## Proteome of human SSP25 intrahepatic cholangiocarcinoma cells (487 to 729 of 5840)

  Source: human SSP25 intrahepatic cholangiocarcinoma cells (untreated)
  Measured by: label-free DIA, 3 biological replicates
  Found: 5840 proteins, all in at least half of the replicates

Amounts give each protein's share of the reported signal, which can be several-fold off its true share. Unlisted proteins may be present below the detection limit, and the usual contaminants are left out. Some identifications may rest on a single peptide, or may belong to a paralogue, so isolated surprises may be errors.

Peroxiredoxin-2 (PRDX2) [P32119]: 0.034%; Histone-binding protein RBBP7 (RBBP7) [Q16576]: 0.034%; Translocator protein (TSPO) [P30536]: 0.034%; Protein transport protein Sec23B (SEC23B) [Q15437]: 0.034%; Acetyl-CoA acetyltransferase, mitochondrial (ACAT1) [P24752]: 0.034%; Dynein light chain roadblock-type 1 (DYNLRB1) [Q9NP97]: 0.034%; Cytochrome b-c1 complex subunit Rieske, mitochondrial (UQCRFS1) [P47985]: 0.034%; Ubiquitin carboxyl-terminal hydrolase isozyme L1 (UCHL1) [P09936]: 0.034%; Ras-related protein Rab-5C (RAB5C) [P51148]: 0.034%; DNA replication licensing factor MCM6 (MCM6) [Q14566]: 0.034%; Spectrin alpha chain, non-erythrocytic 1 (SPTAN1) [Q13813]: 0.034%; Aminoacyl tRNA synthase complex-interacting multifunctional protein 2 (AIMP2) [Q13155]: 0.034%; Cytosolic acyl coenzyme A thioester hydrolase (ACOT7) [O00154]: 0.033%; Glycine--tRNA ligase (GARS1) [P41250]: 0.033%; Parkinson disease protein 7 (PARK7) [Q99497]: 0.033%; Serine/threonine-protein phosphatase PP1-gamma catalytic subunit (PPP1CC) [P36873]: 0.033%.
Coatomer subunit delta (ARCN1) [P48444]: 0.033%; Vacuolar protein sorting-associated protein 4A (VPS4A) [Q9UN37]: 0.033%; Tudor domain-containing protein 7 (TDRD7) [Q8NHU6]: 0.033%; Serine hydroxymethyltransferase, mitochondrial (SHMT2) [P34897]: 0.033%; RNA-splicing ligase RtcB homolog (RTCB) [Q9Y3I0]: 0.033%; Histone H2B type 2-F (H2BC18/H2BC9) [Q5QNW6]: 0.033%; Sorting nexin-5 (SNX5) [Q9Y5X3]: 0.033%; Single-stranded DNA-binding protein, mitochondrial (SSBP1) [Q04837]: 0.033%; Eukaryotic translation initiation factor 3 subunit B (EIF3B) [P55884]: 0.033%; S-formylglutathione hydrolase (ESD) [P10768]: 0.033%; Heat shock 70 kDa protein 4 (HSPA4) [P34932]: 0.032%; Large ribosomal subunit protein uL24 (RPL26) [P61254]: 0.032%; Nucleolar protein 58 (NOP58) [Q9Y2X3]: 0.032%; Serum paraoxonase/arylesterase 2 (PON2) [Q15165]: 0.032%; Spectrin beta chain, non-erythrocytic 1 (SPTBN1) [Q01082]: 0.032%; Hypoxanthine-guanine phosphoribosyltransferase (HPRT1) [P00492]: 0.032%.
Enhancer of rudimentary homolog (ERH) [P84090]: 0.032%; Hsc70-interacting protein (ST13) [P50502]: 0.032%; Lon protease homolog, mitochondrial (LONP1) [P36776]: 0.032%; Heterogeneous nuclear ribonucleoprotein H3 (HNRNPH3) [P31942]: 0.032%; Tyrosine--tRNA ligase, cytoplasmic (YARS1) [P54577]: 0.032%; U6 snRNA-associated Sm-like protein LSm3 (LSM3) [P62310]: 0.032%; Pirin (PIR) [O00625]: 0.032%; 1,4-alpha-glucan-branching enzyme (GBE1) [Q04446]: 0.032%; Sideroflexin-1 (SFXN1) [Q9H9B4]: 0.032%; Prefoldin subunit 1 (PFDN1) [O60925]: 0.032%; Large ribosomal subunit protein uL13 (RPL13A) [P40429]: 0.032%; GTP-binding protein 4 (GTPBP4) [Q9BZE4]: 0.032%; Histone H3.3 (H3-3A) [P84243]: 0.032%; Sarcoplasmic/endoplasmic reticulum calcium ATPase 2 (ATP2A2) [P16615]: 0.032%; V-type proton ATPase subunit B, brain isoform (ATP6V1B2) [P21281]: 0.032%; Choline/ethanolaminephosphotransferase 1 (CEPT1) [Q9Y6K0]: 0.032%.
Leucine--tRNA ligase, cytoplasmic (LARS1) [Q9P2J5]: 0.032%; Neurofilament light polypeptide (NEFL) [P07196]: 0.031%; Protein disulfide-isomerase A4 (PDIA4) [P13667]: 0.031%; DNA replication licensing factor MCM5 (MCM5) [P33992]: 0.031%; Serine/threonine-protein kinase 10 (STK10) [O94804]: 0.031%; E3 ubiquitin-protein ligase HUWE1 (HUWE1) [Q7Z6Z7]: 0.031%; Protein THEM6 (THEM6) [Q8WUY1]: 0.031%, seen in 2 of 3; Cyclin-dependent kinase 1 (CDK1) [P06493]: 0.031%; Tropomodulin-3 (TMOD3) [Q9NYL9]: 0.031%; DNA replication licensing factor MCM3 (MCM3) [P25205]: 0.031%; ATPase GET3 (GET3) [O43681]: 0.031%; Mitotic checkpoint protein BUB3 (BUB3) [O43684]: 0.031%; T-complex protein 1 subunit epsilon (CCT5) [P48643]: 0.031%; Glypican-1 (GPC1) [P35052]: 0.031%; Bifunctional glutamate/proline--tRNA ligase (EPRS1) [P07814]: 0.03%; Palladin (PALLD) [Q8WX93]: 0.03%.
Enoyl-CoA hydratase, mitochondrial (ECHS1) [P30084]: 0.03%; Guanine nucleotide-binding protein G(I)/G(S)/G(T) subunit beta-2 (GNB2) [P62879]: 0.03%; DNA replication licensing factor MCM7 (MCM7) [P33993]: 0.03%; Myosin-11 (MYH11) [P35749]: 0.03%; Probable ATP-dependent RNA helicase DDX27 (DDX27) [Q96GQ7]: 0.03%; DNA repair nuclease/redox regulator APEX1 (APEX1) [P27695]: 0.03%; Histone H1.4 (H1-4) [P10412]: 0.03%; General transcription factor II-I (GTF2I) [P78347]: 0.03%; Tumor protein D54 (TPD52L2) [O43399]: 0.03%; C-1-tetrahydrofolate synthase, cytoplasmic (MTHFD1) [P11586]: 0.03%; Tubulin alpha-8 chain (TUBA8) [Q9NY65]: 0.03%; Procollagen-lysine,2-oxoglutarate 5-dioxygenase 1 (PLOD1) [Q02809]: 0.03%; Alanine--tRNA ligase, cytoplasmic (AARS1) [P49588]: 0.03%; Methionine adenosyltransferase 2 subunit beta (MAT2B) [Q9NZL9]: 0.03%; Methylosome subunit pICln (CLNS1A) [P54105]: 0.03%; Serine/arginine repetitive matrix protein 2 (SRRM2) [Q9UQ35]: 0.03%.
Carnitine O-palmitoyltransferase 2, mitochondrial (CPT2) [P23786]: 0.03%; Ras-related protein Rab-18 (RAB18) [Q9NP72]: 0.029%; Probable ATP-dependent RNA helicase DDX6 (DDX6) [P26196]: 0.029%; Thrombospondin-1 (THBS1) [P07996]: 0.029%; Prosaposin (PSAP) [P07602]: 0.029%; Microtubule-associated protein RP/EB family member 1 (MAPRE1) [Q15691]: 0.029%; Adenosine 5'-monophosphoramidase HINT1 (HINT1) [P49773]: 0.029%; Sodium/potassium-transporting ATPase subunit beta-1 (ATP1B1) [P05026]: 0.029%; Chloride intracellular channel protein 4 (CLIC4) [Q9Y696]: 0.029%; Proteasome subunit alpha type-6 (PSMA6) [P60900]: 0.029%; Ethanolamine-phosphate cytidylyltransferase (PCYT2) [Q99447]: 0.029%; Transmembrane protein 263 (TMEM263) [Q8WUH6]: 0.029%; Tubulin beta-2A chain (TUBB2A) [Q13885]: 0.029%; Jupiter microtubule associated homolog 2 (JPT2) [Q9H910]: 0.029%; T-complex protein 1 subunit eta (CCT7) [Q99832]: 0.029%; DNA-dependent protein kinase catalytic subunit (PRKDC) [P78527]: 0.029%.
Probable ATP-dependent RNA helicase DDX46 (DDX46) [Q7L014]: 0.029%; Tax1-binding protein 3 (TAX1BP3) [O14907]: 0.029%; Peptidyl-prolyl cis-trans isomerase FKBP9 (FKBP9) [O95302]: 0.029%; CD166 antigen (ALCAM) [Q13740]: 0.029%; Stalled ribosome sensor GCN1 (GCN1) [Q92616]: 0.029%; cDNA FLJ60124, highly similar to Mitochondrial dicarboxylate carrier (B4DLN1): 0.029%; Myc box-dependent-interacting protein 1 (BIN1) [O00499]: 0.029%; 14-3-3 protein gamma (YWHAG) [P61981]: 0.029%; Annexin A6 (ANXA6) [P08133]: 0.029%; Chromodomain-helicase-DNA-binding protein 4 (CHD4) [Q14839]: 0.029%; Guanine nucleotide-binding protein G(I)/G(S)/G(T) subunit beta-1 (GNB1) [P62873]: 0.029%; Endothelial differentiation-related factor 1 (EDF1) [O60869]: 0.029%; Transcription elongation factor SPT4 (SUPT4H1) [P63272]: 0.029%; Hydroxysteroid dehydrogenase-like protein 2 (HSDL2) [Q6YN16]: 0.029%; Proline-, glutamic acid- and leucine-rich protein 1 (PELP1) [Q8IZL8]: 0.029%; Myosin-10 (MYH10) [P35580]: 0.029%.
Glutathione S-transferase theta-1 (GSTT1) [P30711]: 0.028%; Programmed cell death 6-interacting protein (PDCD6IP) [Q8WUM4]: 0.028%; Glutamine--tRNA ligase (QARS1) [P47897]: 0.028%; ATP-binding cassette sub-family F member 2 (ABCF2) [Q9UG63]: 0.028%; Coatomer subunit beta' (COPB2) [P35606]: 0.028%; TAR DNA-binding protein 43 (TARDBP) [Q13148]: 0.028%; Ribosome-binding protein 1 (RRBP1) [Q9P2E9]: 0.028%; Protein Niban 2 (NIBAN2) [Q96TA1]: 0.028%; Tyrosine-protein phosphatase non-receptor type 1 (PTPN1) [P18031]: 0.028%; Importin-5 (IPO5) [O00410]: 0.028%; Procollagen galactosyltransferase 1 (COLGALT1) [Q8NBJ5]: 0.028%; Peroxisomal multifunctional enzyme type 2 (HSD17B4) [P51659]: 0.028%; EH domain-containing protein 1 (EHD1) [Q9H4M9]: 0.028%; ATP synthase peripheral stalk subunit OSCP, mitochondrial (ATP5PO) [P48047]: 0.028%; Transmembrane protein 269 (TMEM269) [A0A1B0GVZ9]: 0.028%; E3 SUMO-protein ligase RanBP2 (RANBP2) [P49792]: 0.028%.
Small ribosomal subunit protein uS14 (RPS29) [P62273]: 0.028%; Dolichyl-diphosphooligosaccharide--protein glycosyltransferase subunit 2 (RPN2) [P04844]: 0.028%; Persulfide dioxygenase ETHE1, mitochondrial (ETHE1) [O95571]: 0.028%; UDP-N-acetylhexosamine pyrophosphorylase (UAP1) [Q16222]: 0.028%; Thioredoxin domain-containing protein 17 (TXNDC17) [Q9BRA2]: 0.028%; 5'-3' exoribonuclease 2 (XRN2) [Q9H0D6]: 0.028%; Eukaryotic translation initiation factor 3 subunit D (EIF3D) [O15371]: 0.028%; Acyl-protein thioesterase 1 (LYPLA1) [O75608]: 0.028%; 26S proteasome non-ATPase regulatory subunit 10 (PSMD10) [O75832]: 0.028%; Tryptophan--tRNA ligase, cytoplasmic (WARS1) [P23381]: 0.028%; Electron transfer flavoprotein subunit alpha, mitochondrial (ETFA) [P13804]: 0.028%; 26S proteasome regulatory subunit 7 (PSMC2) [P35998]: 0.027%; Importin subunit alpha-7 (KPNA6) [O60684]: 0.027%; Septin-2 (SEPTIN2) [Q15019]: 0.027%; ATP-dependent 6-phosphofructokinase, liver type (PFKL) [P17858]: 0.027%; Transformer-2 protein homolog alpha (TRA2A) [Q13595]: 0.027%.
Prolyl 4-hydroxylase subunit alpha-1 (P4HA1) [P13674]: 0.027%; Polyadenylate-binding protein 2 (PABPN1) [Q86U42]: 0.027%; 26S proteasome non-ATPase regulatory subunit 5 (PSMD5) [Q16401]: 0.027%; NF-kappa-B-repressing factor (NKRF) [O15226]: 0.027%; SAP domain-containing ribonucleoprotein (SARNP) [P82979]: 0.027%; Glutathione S-transferase omega-1 (GSTO1) [P78417]: 0.027%; EH domain-containing protein 4 (EHD4) [Q9H223]: 0.027%; Protein S100-A13 (S100A13) [Q99584]: 0.027%; Aspartate--tRNA ligase, cytoplasmic (DARS1) [P14868]: 0.027%; Cytochrome b-c1 complex subunit 2, mitochondrial (UQCRC2) [P22695]: 0.027%; Small ribosomal subunit protein uS10 (RPS20) [P60866]: 0.027%; Large ribosomal subunit protein bL19m (MRPL19) [P49406]: 0.027%; Epidermal growth factor receptor (EGFR) [P00533]: 0.027%; Splicing factor 3B subunit 2 (SF3B2) [Q13435]: 0.027%; Eukaryotic translation initiation factor 2 subunit 3 (EIF2S3) [P41091]: 0.026%; Importin-7 (IPO7) [O95373]: 0.026%.
4-trimethylaminobutyraldehyde dehydrogenase (ALDH9A1) [P49189]: 0.026%; N-acetylneuraminate-9-phosphate synthase (NANS) [Q9NR45]: 0.026%; Glutaminase kidney isoform, mitochondrial (GLS) [O94925]: 0.026%; ATP-dependent RNA helicase DDX42 (DDX42) [Q86XP3]: 0.026%; Large ribosomal subunit protein eL14 (RPL14) [P50914]: 0.026%; Alcohol dehydrogenase class-3 (ADH5) [P11766]: 0.026%; Ubiquitin-conjugating enzyme E2 variant 1 (UBE2V1) [Q13404]: 0.026%; Large ribosomal subunit protein eL31 (RPL31) [P62899]: 0.026%; Transmembrane emp24 domain-containing protein 10 (TMED10) [P49755]: 0.026%; Tubulin beta-3 chain (TUBB3) [Q13509]: 0.026%; Coordinator of PRMT5 and differentiation stimulator (COPRS) [Q9NQ92]: 0.026%; Small ribosomal subunit protein uS19 (RPS15) [P62841]: 0.026%; Syntaxin-7 (STX7) [O15400]: 0.026%; Alpha-internexin (INA) [Q16352]: 0.026%; DNA topoisomerase 2-alpha (TOP2A) [P11388]: 0.026%; Solute carrier family 2, facilitated glucose transporter member 1 (SLC2A1) [P11166]: 0.026%.
Protein transport protein Sec24C (SEC24C) [P53992]: 0.026%; Deoxyuridine 5'-triphosphate nucleotidohydrolase, mitochondrial (DUT) [P33316]: 0.025%; Adenylosuccinate synthetase isozyme 2 (ADSS2) [P30520]: 0.025%; Cold shock domain-containing protein E1 (CSDE1) [O75534]: 0.025%; Importin-9 (IPO9) [Q96P70]: 0.025%; Ferritin light chain (FTL) [P02792]: 0.025%; Serine/arginine-rich splicing factor 11 (SRSF11) [Q05519]: 0.025%; Actin-related protein 2 (ACTR2) [P61160]: 0.025%; Bifunctional arginine demethylase and lysyl-hydroxylase JMJD6 (JMJD6) [Q6NYC1]: 0.025%; Transcription elongation factor A protein 1 (TCEA1) [P23193]: 0.025%; Ras-related protein Rab-13 (RAB13) [P51153]: 0.025%; Ephrin type-B receptor 2 (EPHB2) [P29323]: 0.025%; UBX domain-containing protein 1 (UBXN1) [Q04323]: 0.025%; Calpain-1 catalytic subunit (CAPN1) [P07384]: 0.025%; Mismatch repair endonuclease PMS2 (PMS2) [P54278]: 0.025%; Platelet-activating factor acetylhydrolase IB subunit beta (PAFAH1B1) [P43034]: 0.025%.
Polypyrimidine tract-binding protein 1 (PTBP1) [P26599]: 0.025%; Cytosol aminopeptidase (LAP3) [P28838]: 0.025%; Tubulin-specific chaperone A (TBCA) [O75347]: 0.025%; Proteasome subunit alpha type-3 (PSMA3) [P25788]: 0.025%; Heterogeneous nuclear ribonucleoprotein H2 (HNRNPH2) [P55795]: 0.025%; Peptidyl-prolyl cis-trans isomerase FKBP4 (FKBP4) [Q02790]: 0.025%; Ras-related protein Rab-28 (RAB28) [P51157]: 0.025%; RNA-binding protein 39 (RBM39) [Q14498]: 0.025%; Tyrosine-protein kinase CSK (CSK) [P41240]: 0.025%; Aldehyde dehydrogenase, mitochondrial (ALDH2) [P05091]: 0.025%; Ubiquilin-1 (UBQLN1) [Q9UMX0]: 0.025%; CUG triplet repeat, RNA binding protein 1, isoform CRA_c (CELF1) [G5EA30]: 0.025%; Kynureninase (KYNU) [Q16719]: 0.025%; Neural cell adhesion molecule L1 (L1CAM) [P32004]: 0.025%; Inorganic pyrophosphatase (PPA1) [Q15181]: 0.025%; Trifunctional purine biosynthetic protein adenosine-3 (GART) [P22102]: 0.025%.
Nucleoprotein TPR (TPR) [P12270]: 0.025%; Small nuclear ribonucleoprotein Sm D2 (SNRPD2) [P62316]: 0.025%; Major prion protein (PRNP) [P04156]: 0.025%; Protein dpy-30 homolog (DPY30) [Q9C005]: 0.025%; ATP synthase F(1) complex subunit gamma, mitochondrial (ATP5F1C) [P36542]: 0.025%; Ubiquitin carboxyl-terminal hydrolase 5 (USP5) [P45974]: 0.025%; Exportin-1 (XPO1) [O14980]: 0.024%; Sialidase-1 (NEU1) [Q99519]: 0.024%; Quinone oxidoreductase (CRYZ) [Q08257]: 0.024%; Protein NDRG1 (NDRG1) [Q92597]: 0.024%; Adenosylhomocysteinase (AHCY) [P23526]: 0.024%; Purine nucleoside phosphorylase (PNP) [P00491]: 0.024%; Smad nuclear-interacting protein 1 (SNIP1) [Q8TAD8]: 0.024%, seen in 2 of 3; Serine/arginine-rich splicing factor 7 (SRSF7) [Q16629]: 0.024%; EF-hand domain-containing protein D2 (EFHD2) [Q96C19]: 0.024%; Actin-related protein 3 (ACTR3) [P61158]: 0.024%.
Cytochrome c1, heme protein, mitochondrial (CYC1) [P08574]: 0.024%; Eukaryotic translation initiation factor 2A (EIF2A) [Q9BY44]: 0.024%; Aminopeptidase RNPEPL1 (RNPEPL1) [Q9HAU8]: 0.024%; Acyl-coenzyme A thioesterase 9, mitochondrial (ACOT9) [Q9Y305]: 0.024%; DnaJ homolog subfamily A member 1 (DNAJA1) [P31689]: 0.024%; Ras-related protein Rab-2A (RAB2A) [P61019]: 0.024%; D-3-phosphoglycerate dehydrogenase (PHGDH) [O43175]: 0.024%; Proteasome subunit beta type-2 (PSMB2) [P49721]: 0.024%; Heat shock protein 75 kDa, mitochondrial (TRAP1) [Q12931]: 0.024%; MICOS complex subunit MIC60 (IMMT) [Q16891]: 0.024%; Chromodomain-helicase-DNA-binding protein 3 (CHD3) [Q12873]: 0.024%; Heterogeneous nuclear ribonucleoprotein C-like 3 (HNRNPCL3/HNRNPCL4) [B7ZW38]: 0.024%; mRNA export factor RAE1 (RAE1) [P78406]: 0.024%; Vesicle-associated membrane protein-associated protein A (VAPA) [Q9P0L0]: 0.024%; Serine/threonine-protein phosphatase 2A catalytic subunit alpha isoform (PPP2CA) [P67775]: 0.024%; High mobility group protein B1 (HMGB1) [P09429]: 0.024%.
Synaptojanin-2 (SYNJ2) [O15056]: 0.024%; Ran GTPase-activating protein 1 (RANGAP1) [P46060]: 0.024%; CDK5 regulatory subunit-associated protein 2 (CDK5RAP2) [Q96SN8]: 0.023%.